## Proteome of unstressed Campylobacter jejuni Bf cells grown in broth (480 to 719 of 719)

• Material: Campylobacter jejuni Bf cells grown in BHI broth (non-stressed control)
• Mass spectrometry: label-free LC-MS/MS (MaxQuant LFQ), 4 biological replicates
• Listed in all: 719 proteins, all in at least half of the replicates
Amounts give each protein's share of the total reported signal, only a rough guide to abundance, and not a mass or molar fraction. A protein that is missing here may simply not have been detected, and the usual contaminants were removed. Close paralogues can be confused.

• A0A1E7PHE4 – Glutathionylspermidine synthase family protein: 0.023%
• A0A6C7UPU3 – D-3-phosphoglycerate dehydrogenase: 0.022%, found in 3 of 4
• A0A1D9BL57 – Protein GrpE: 0.022%
• CJJ81176_1023 – Cell division protein FtsH, putative: 0.022%, found in 3 of 4
• A0A1S2U4Q1 – Single-stranded-DNA-specific exonuclease RecJ: 0.022%
• C3H42_05240 – Peptide ABC transporter substrate-binding protein: 0.022%
• A0A5Y8YEU1 – Arginine--tRNA ligase: 0.022%
• A0A5T1MB98 – MetQ/NlpA family ABC transporter substrate-binding protein: 0.022%
• A0A5T1B001 – malate dehydrogenase (quinone): 0.022%
• A0A1E7PAX8 – Phosphoribosylamine--glycine ligase: 0.021%, found in 3 of 4
• CJJ81176_1487 – DUF507 family protein: 0.021%, found in 2 of 4
• fdhC – Formate dehydrogenase, cytochrome b subunit: 0.02%, found in 3 of 4
• A0A5Y8WZW6 – tRNA uridine-5-carboxymethylaminomethyl(34) synthesis enzyme MnmG: 0.02%
• A0A1E7NJS3 – Molybdate ABC transporter substrate-binding protein: 0.02%
• A0A5T1CZJ2 – Tryptophan--tRNA ligase: 0.02%
• R9TM49 – Tgh080: 0.02%
• ftsH – ATP-dependent zinc metalloprotease FtsH: 0.02%
• A0A626PIX7 – Type VI secretion protein VgrG: 0.02%, found in 3 of 4
• A0A1J6QKM1 – Uncharacterized protein: 0.02%
• A0AAD2Z4W0 – DnaJ family protein: 0.019%
• CJJ81176_1301 – Potassium uptake protein TrkA, putative: 0.019%
• A0A5Y8Y9H5 – Type II restriction endonuclease: 0.019%, found in 3 of 4
• A0A1E7P593 – Acetyl-coenzyme A carboxylase carboxyl transferase subunit alpha: 0.019%
• CJJ81176_1104 – Polymer-forming cytoskeletal protein: 0.019%, found in 2 of 4
• A0AAE8KDH4 – SDR family NAD(P)-dependent oxidoreductase: 0.019%
• ppiB – Peptidyl-prolyl cis-trans isomerase: 0.019%
• A0A2U0QSR2 – Proline--tRNA ligase: 0.019%
• A0A1J6TBJ8 – Class I SAM-dependent methyltransferase: 0.019%
• rnj – Ribonuclease J: 0.019%
• CJJ81176_1274 – Low molecular weight phosphotyrosine protein phosphatase family protein: 0.019%, found in 3 of 4
• A0A2U0QQR8 – RNA-binding S4 domain-containing protein: 0.018%
• A0AAD2Z5A0 – DNA topoisomerase 1: 0.018%
• A0A1J6QG19 – Heavy metal transport/detoxification protein: 0.018%
• A0A3S4U5V5 – DNA-directed RNA polymerase subunit beta: 0.018%
• argB – Acetylglutamate kinase: 0.018%
• CJJ81176_1027 – TrkA domain protein: 0.018%, found in 3 of 4
• A0A6C7QDF2 – DNA polymerase I: 0.018%, found in 3 of 4
• Q5M6R5 – Phosphoenolpyruvate synthase/pyruvate phosphate dikinase: 0.018%
• F2X7A0 – Methyltransferase type 11 domain-containing protein: 0.018%
• A0AAD2USU0 – Succinyl-diaminopimelate desuccinylase: 0.018%
• Q6EF58 – Putative dTDP-4-dehydro rhamnose 3,5-epimerase: 0.018%, found in 2 of 4
• CJJ81176_1640 – Lipoprotein, putative: 0.018%, found in 3 of 4
• A0A1D9BKW0 – Acetolactate synthase: 0.018%
• A0A430UD93 – Phosphoribosylformylglycinamidine synthase, purS protein: 0.017%
• A0A2X2RJV1 – Flagellar protein FliL: 0.017%
• A0A5T1VW82 – PAS domain-containing protein: 0.017%
• A0A623TFN6 – Acetylornithine aminotransferase: 0.017%
• A0A5T1MA40 – Hydrogenase accessory protein HypB: 0.017%
• A0A5T2A4T9 – N-acetylmuramoyl-L-alanine amidase: 0.016%
• QQI97_000589 – DUF1640 domain-containing protein: 0.016%, found in 3 of 4
• A0A6F9MU02 – Protein hydE: 0.016%, found in 3 of 4
• CJJ81176_0358 – Chemotaxis protein MotB, putative: 0.016%
• A0A1E7NHU8 – Ribosome maturation factor RimM: 0.016%
• A0A5C4YDL0 – Leucyl aminopeptidase: 0.016%, found in 3 of 4
• A0A5T1MBR2 – Periplasmic protein: 0.016%, found in 3 of 4
• A0AAD2UUN5 – NAD(P)H-dependent oxidoreductase: 0.016%, found in 3 of 4
• A0A2U0QS52 – M23 family metallopeptidase: 0.016%
• CJJ81176_1634 – PDZ domain protein: 0.016%, found in 3 of 4
• CJJ81176_0013 – Acetyltransferase, GNAT family: 0.016%
• A0A5C4YEZ7 – Flagellin: 0.015%, found in 3 of 4
• Q6EF55 – Putative glycosyltransferase: 0.015%, found in 3 of 4
• A0A1E7PDT9 – Bifunctional methylenetetrahydrofolate dehydrogenase/methenyltetrahydrofolate cyclohydrolase FolD: 0.015%
• cysQ – 3(2),5-bisphosphonucleoside 3(2)-phosphohydrolase: 0.015%
• A0A5Z1EEI6 – Shikimate dehydrogenase (NADP(+)): 0.015%, found in 3 of 4
• A0AAD2Z1Q9 – 1-(5-phosphoribosyl)-5-[(5-phosphoribosylamino)methylideneamino] imidazole-4-carboxamide isomerase: 0.015%
• CGB85_03835 – Periplasmic protein: 0.015%, found in 3 of 4
• fliM – Flagellar motor switch protein FliM: 0.015%
• pglK – ABC transporter ATP-binding protein: 0.015%, found in 3 of 4
• A0A5Y8Y6K0 – UDP-N-acetylmuramoyl-L-alanyl-D-glutamate--2,6-diaminopimelate ligase: 0.014%
• A0A5T1RLA9 – LPS-assembly protein LptD: 0.014%
• A0A1J6Q880 – R.Pab1 family restriction endonuclease: 0.014%, found in 3 of 4
• A0AAN2Y2Z0 – Peptidylprolyl isomerase: 0.014%
• CJJ81176_0101 – ATPase, ParA family: 0.014%, found in 2 of 4
• A0A431AGU2 – 3-dehydroquinate synthase: 0.014%
• A0A5T1VKR1 – Penicillin-binding protein 2: 0.014%
• A0A5T0XE77 – Cysteine--tRNA ligase: 0.014%
• pstB – Phosphate ABC transporter, ATP-binding protein: 0.013%, found in 3 of 4
• A0A5T2BQQ5 – UDP-N-acetylglucosamine 1-carboxyvinyltransferase: 0.013%, found in 2 of 4
• dut – dUTPase: 0.013%, found in 2 of 4
• A0A5T0DE14 – Gamma-glutamyl phosphate reductase: 0.013%, found in 3 of 4
• A0A5Y8Y549 – DUF342 domain-containing protein: 0.013%
• A0A5T1Y921 – Peptide chain release factor 2: 0.013%
• A0A1E7NHB2 – tRNA-2-methylthio-N(6)-dimethylallyladenosine synthase: 0.013%
• A0A5Y9JFE3 – GTP 3,8-cyclase: 0.013%, found in 3 of 4
• A0A5C4YFR6 – Putative D-glycero-D-manno-heptose 1-phosphate guanosyltransferase: 0.013%
• FZV72_06105 – Lipoprotein: 0.013%, found in 3 of 4
• ldh – L-lactate dehydrogenase: 0.013%, found in 3 of 4
• A0A5Y8Y8J0 – Fibronectin type III domain-containing protein: 0.013%
• A0A5T0Q1A6 – Multidrug efflux RND transporter periplasmic adaptor subunit CmeE: 0.013%, found in 3 of 4
• A0A400I0Y1 – Chaperone protein DnaJ: 0.013%, found in 3 of 4
• A0A6C7R8A1 – D-lactate dehydrogenase (cytochrome): 0.013%
• A0A1E7NK09 – Sulfurtransferase-like selenium metabolism protein YedF: 0.012%
• A0A6C7X0U2 – Site-specific DNA-methyltransferase: 0.012%
• csrA – Translational regulator CsrA: 0.012%, found in 2 of 4
• A0A430VZ41 – Acetate--CoA ligase: 0.012%
• Q6EF56 – Putative glycosyltransferase: 0.012%, found in 3 of 4
• A0AAD2UT94 – NADH-quinone oxidoreductase subunit I: 0.012%, found in 3 of 4
• A0A5T1SYG6 – tRNA 2-thiocytidine biosynthesis protein TtcA: 0.012%, found in 3 of 4
• CJJ81176_0738 – 5-hydroxyisourate hydrolase: 0.012%, found in 2 of 4
• A0A5T0D2A1 – Holliday junction branch migration complex subunit RuvB: 0.012%
• A0A0S2CH54 – Capsular polysaccharide export protein: 0.012%, found in 3 of 4
• CJJ81176_0255 – Nicotinate phosphoribosyltransferase: 0.012%
• A0A2U0QTH6 – Peptidase: 0.012%, found in 3 of 4
• A0A3Z9HYM7 – DNA recombination protein RecN: 0.012%
• CJJ81176_0030 – Monoheme cytochrome C: 0.012%, found in 3 of 4
• CJJ81176_0915 – L,D-TPase catalytic domain-containing protein: 0.011%
• A0AAN3U7I0 – Maf-like protein: 0.011%, found in 2 of 4
• uvrA – UvrABC system protein A: 0.011%
• A0A5T0IJM5 – Transcription-repair-coupling factor: 0.011%, found in 3 of 4
• A0A2R4D171 – Phosphate acyltransferase PlsX: 0.011%
• CJJ81176_0913 – Putative tRNA (cytidine(34)-2-O)-methyltransferase: 0.011%
• CJJ81176_0638 – SGNH hydrolase-type esterase domain-containing protein: 0.011%, found in 3 of 4
• lolD – Lipoprotein releasing system ATP-binding protein LolD: 0.011%, found in 2 of 4
• A0A5T0FYX6 – M23 family metallopeptidase: 0.011%, found in 3 of 4
• CJJ81176_1291 – Peptidase, M23/M37 family: 0.011%
• A0A5T0UFB4 – Valine--tRNA ligase: 0.011%, found in 3 of 4
• CJJ81176_1043 – Sigma-54 dependent DNA-binding response regulator: 0.011%
• A0A1E7NLM2 – Lipoprotein: 0.011%, found in 3 of 4
• A0AAD2URU4 – ATP-dependent Clp protease adaptor ClpS: 0.011%, found in 2 of 4
• A0A1E7NGZ3 – Holliday junction branch migration complex subunit RuvA: 0.011%
• A0A5T0Z5A5 – Efflux transporter periplasmic adaptor subunit: 0.011%, found in 3 of 4
• A0A5T0WN75 – Capsular biosynthesis protein: 0.011%, found in 3 of 4
• A0AAE8G6R8 – UPF0234 protein C3I35_03700: 0.01%, found in 3 of 4
• rpiB – Ribose 5-phosphate isomerase B: 0.01%
• A0A6C8BR96 – Gamma-glutamyl-gamma-aminobutyrate hydrolase family protein: 0.01%, found in 2 of 4
• rlpA – Probable endolytic peptidoglycan transglycosylase RlpA: 0.01%, found in 2 of 4
• CJJ81176_0695 – ABC transporter, ATP-binding protein: 0.01%, found in 3 of 4
• CJJ81176_1050 – Multidrug efflux RND transporter outer membrane subunit CmeD: 0.0099%, found in 3 of 4
• rsmI – Ribosomal RNA small subunit methyltransferase I: 0.0099%, found in 3 of 4
• A0A1E7PHU9 – Ketoacyl-ACP synthase III: 0.0098%
• A0A2U0QNB8 – Uncharacterized protein: 0.0095%, found in 3 of 4
• A0A3Z8K372 – Bifunctional protein HldE: 0.0094%
• A0A5T1QSS1 – DNA-directed DNA polymerase: 0.0093%, found in 3 of 4
• A0A6C7MZ99 – Methyl-accepting chemotaxis protein: 0.009%
• A0AAD2LL65 – Molybdopterin-dependent oxidoreductase: 0.009%, found in 2 of 4
• A0A5T0D4F6 – Amino acid ABC transporter ATP-binding protein: 0.009%, found in 2 of 4
• hisI – Histidine biosynthesis bifunctional protein HisIE: 0.0089%
• A0A5T1IMC4 – Lipoprotein: 0.0089%, found in 3 of 4
• A0A5Y8YCV2 – thioredoxin-dependent peroxiredoxin: 0.0089%, found in 2 of 4
• A0A1E7NHR7 – Probable GTP-binding protein EngB: 0.0088%, found in 3 of 4
• CJJ81176_0216 – PhnA domain protein: 0.0088%, found in 3 of 4
• A0A5Y8Y6Z2 – 2-iminoacetate synthase ThiH: 0.0088%
• A0A0H3PA93 – 1,4-dihydroxy-6-naphtoate synthase: 0.0087%, found in 2 of 4
• A0A2R4D4T9 – Glycolate oxidase iron-sulfur subunit: 0.0085%
• A0A690V5G3 – Amidohydrolase: 0.0085%, found in 3 of 4
• napH – Ferredoxin-type protein NapH: 0.0084%
• CJJ81176_0187 – Periplasmic protein: 0.0081%, found in 3 of 4
• livG – High affinity branched-chain amino acid ABC transporter, ATP-binding protein: 0.0081%, found in 3 of 4
• A0A5T1M9S9 – Carboxy-S-adenosyl-L-methionine synthase: 0.0081%, found in 3 of 4
• A0A1J6TKD0 – ABC transporter substrate-binding protein: 0.008%, found in 3 of 4
• A0AAD0HAE6 – Glutamate synthase: 0.008%, found in 3 of 4
• A0A5C4YE64 – Mechanosensitive ion channel family protein: 0.008%, found in 3 of 4
• A0A5Y8W7V4 – D-2-hydroxyacid dehydrogenase: 0.0079%
• flgM – Flagellar biosynthesis anti-sigma factor FlgM: 0.0075%, found in 2 of 4
• CJJ81176_0214 – Transporter, putative: 0.0072%, found in 3 of 4
• CJJ81176_1654 – ABC transporter, ATP-binding protein: 0.0071%
• A0A1E7NHF8 – Glutamyl-tRNA reductase: 0.007%, found in 3 of 4
• cfrB – Ferric enterobactin receptor: 0.0069%
• A0A1E7NI61 – Lactate utilization protein C: 0.0069%, found in 3 of 4
• CJJ81176_1373 – Nucleotide phosphoribosyltransferase, putative: 0.0068%, found in 3 of 4
• A0AAD2UUI5 – ABC transporter substrate-binding protein: 0.0068%, found in 3 of 4
• A0A1J6MW44 – L-seryl-tRNA(Sec) selenium transferase: 0.0066%
• A0A640B780 – Porphobilinogen deaminase: 0.0066%, found in 3 of 4
• A0A6C7T0H3 – Deacylase: 0.0066%, found in 2 of 4
• A0A5T1B5H2 – UDP-4-amino-4,6-dideoxy-N-acetyl-beta-L-altrosamine transaminase: 0.0065%, found in 3 of 4
• DUH84_04690 – Uncharacterized protein: 0.0063%, found in 3 of 4
• E7N58_09405 – Tgh071: 0.0063%
• A0A626TU20 – Periplasmic protein: 0.0063%, found in 2 of 4
• CJJ81176_0917 – Copper chaperone PCu(A)C: 0.0062%, found in 2 of 4
• A0A1E7NIZ6 – Histidinol-phosphate aminotransferase: 0.0061%
• A0A1S2U626 – Chromosomal replication initiator protein DnaA: 0.006%, found in 2 of 4
• speA – Arginine decarboxylase: 0.006%, found in 3 of 4
• CJJ81176_0413 – TPR domain protein: 0.0058%
• A0AAE8G6G2 – Radical SAM protein: 0.0058%, found in 3 of 4
• pepF – Oligoendopeptidase F: 0.0058%, found in 2 of 4
• CJJ81176_1230 – Laccase: 0.0058%, found in 3 of 4
• A0A5C4YHF1 – Multidrug efflux RND transporter permease subunit CmeF: 0.0058%, found in 3 of 4
• A0A5T1IJC9 – UDP-N-acetylmuramoylalanine--D-glutamate ligase: 0.0054%, found in 3 of 4
• A0A5Y9K8P3 – Galactosyl transferase homolog: 0.0053%, found in 2 of 4
• A0A5Y8YN33 – UDP-N-acetylmuramoyl-tripeptide--D-alanyl-D-alanine ligase: 0.0053%
• pcm – Protein-L-isoaspartate O-methyltransferase: 0.0053%, found in 3 of 4
• A0A1E7NLT3 – Flagellar hook-length control protein FliK: 0.0052%
• gmhA-1 – Phosphoheptose isomerase: 0.005%, found in 3 of 4
• A0A381D5G2 – Type I restriction enzyme endonuclease subunit: 0.005%, found in 3 of 4
• A0A430YQL9 – Nickel-dependent hydrogenase large subunit: 0.0049%, found in 2 of 4
• CJJ81176_1732 – Uncharacterized protein: 0.0049%, found in 2 of 4
• A0A5Y6RP88 – Bile resistance response regulator CbrR: 0.0048%, found in 3 of 4
• A0A5T1B277 – Homoserine kinase: 0.0047%
• A0A5C4YDX5 – Insulinase family protein: 0.0047%, found in 2 of 4
• CJJ81176_0795 – ABC transporter, ATP-binding protein: 0.0047%, found in 3 of 4
• A0A5T1D088 – Restriction endonuclease: 0.0047%, found in 2 of 4
• der – GTPase Der: 0.0045%, found in 2 of 4
• flhF – Flagellar biosynthesis protein FlhF: 0.0045%, found in 2 of 4
• A0A5Z5ADE0 – ATP-dependent DNA helicase RecG: 0.0043%, found in 2 of 4
• CJJ81176_1431 – Putative glycosyl transferase: 0.0042%, found in 2 of 4
• CJJ81176_0739 – Phospho-2-dehydro-3-deoxyheptonate aldolase: 0.0041%, found in 3 of 4
• A0A5T0LEN2 – VOC family protein: 0.004%
• CJJ81176_0555 – DUF3971 domain-containing protein: 0.0039%, found in 3 of 4
• A0A5Y8XNZ7 – Restriction endonuclease: 0.0039%
• sppA – Signal peptide peptidase SppA, 36K type: 0.0038%, found in 3 of 4
• CJJ81176_1673 – Periplasmic protein: 0.0038%, found in 2 of 4
• A0A5T1MC25 – ATP-binding protein: 0.0038%, found in 3 of 4
• folK – 2-amino-4-hydroxy-6-hydroxymethyldihydropteridine diphosphokinase: 0.0038%, found in 3 of 4
• A0A5T0N9N0 – tRNA modification GTPase MnmE: 0.0037%, found in 3 of 4
• A0A5Y7E5S1 – Cyclic pyranopterin monophosphate synthase MoaC: 0.0036%, found in 2 of 4
• A0A1E7PF22 – UDP-N-acetylenolpyruvoylglucosamine reductase: 0.0036%, found in 2 of 4
• A0A623BBS2 – NADH-ubiquinone oxidoreductase chain E: 0.0035%
• CJJ81176_0189 – RNA methyltransferase, TrmH family: 0.0034%, found in 2 of 4
• A0A5Y8Y703 – Thiol:disulfide interchange protein DsbA/DsbL: 0.0033%, found in 2 of 4
• A0A1D9BK56 – Orotate phosphoribosyltransferase: 0.0033%, found in 3 of 4
• A0AAD2UUW8 – DUF4435 domain-containing protein: 0.0033%
• A0A5Z3AVL7 – Ankyrin repeat domain-containing protein: 0.0031%, found in 2 of 4
• F2N06_05690 – DNA starvation/stationary phase protection protein: 0.003%, found in 2 of 4
• A0A5T0J7J6 – Methyl-accepting chemotaxis protein: 0.0029%, found in 2 of 4
• A0A3Z9L893 – SDR family oxidoreductase: 0.0029%, found in 2 of 4
• A0A5T1NZ51 – Flagellin: 0.0029%, found in 2 of 4
• A0A698FGV9 – Acetyl-CoA carboxylase carboxyl transferase subunit alpha: 0.0029%, found in 2 of 4
• A0A1E7NLQ4 – Uncharacterized protein: 0.0029%, found in 2 of 4
• A0AAE8G633 – ParB/RepB/Spo0J family partition protein: 0.0028%, found in 2 of 4
• CJJ81176_0250 – Acetyltransferase, GNAT family: 0.0027%, found in 2 of 4
• A0A5T0Q2V2 – Methyl-accepting chemotaxis protein: 0.0027%, found in 2 of 4
• A0A1J6QBY4 – Diaminopimelate epimerase: 0.0026%, found in 2 of 4
• ilvA – threonine ammonia-lyase: 0.0025%, found in 2 of 4
• A0A5C4YHJ5 – Chaperone protein ClpB: 0.0025%, found in 3 of 4
• DUH84_04685 – DUF1837 domain-containing protein: 0.0025%, found in 2 of 4
• A0A5T0NA12 – Menaquinone biosynthesis decarboxylase: 0.0021%, found in 2 of 4
• A0A3X8T4Y2 – ATP-binding protein: 0.0021%, found in 2 of 4
• A0A5T0EMV5 – 3-deoxy-D-arabino-heptulosonate 7-phosphate synthase: 0.0021%, found in 2 of 4
• A0A1J6PTH4 – Imidazole glycerol phosphate synthase subunit HisF: 0.002%, found in 2 of 4
• A0A623THT7 – Ankyrin repeat domain-containing protein: 0.002%, found in 2 of 4
• A0A0E1EZW6 – D-arabinose 5-phosphate isomerase: 0.0018%, found in 2 of 4
• flaG – Flagellar protein FlaG: 0.0017%, found in 2 of 4
• CJJ81176_0082 – Flagellar Assembly Protein A N-terminal region domain-containing protein: 0.0017%, found in 2 of 4
• A0AAE8G5C3 – 4Fe-4S dicluster domain-containing protein: 0.0013%, found in 2 of 4
• A0A5Z1EE33 – Cytosine-specific methyltransferase: 0.0013%, found in 2 of 4
• A0A5Z1AUV3 – Methyl-accepting chemotaxis protein: 0.0012%, found in 3 of 4
• CJJ81176_0728 – Nif3-like dinuclear metal center hexameric protein: 0.0011%, found in 2 of 4
• A0A5Z1DWN9 – 2-isopropylmalate synthase: 0.00092%, found in 2 of 4
• FZL57_01930 – site-specific DNA-methyltransferase (adenine-specific): 0.00091%, found in 2 of 4
• CJJ81176_0168 – tRNA threonylcarbamoyladenosine biosynthesis protein TsaB: 0.00057%, found in 2 of 4